Large ribosomal subunit protein bL17 (rplQ), Clostridioides difficile

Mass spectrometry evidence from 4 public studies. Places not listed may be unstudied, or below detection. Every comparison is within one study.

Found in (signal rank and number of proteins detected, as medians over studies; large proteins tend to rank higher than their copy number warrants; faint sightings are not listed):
* cultured cells: #110 of 1600 (3 studies, 73 to 210)
* cultured cells (Clostridioides difficile with Agathobacter rectalis): #260 of 1700 (1 study)

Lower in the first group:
* co-culture with Bifidobacterium longum (separated by transwell membrane, 10 h) vs monoculture [Clostridioides difficile ATCC 9689 cells grown in RCM medium in a transwell bottom chamber]: 3.6-fold (n=4)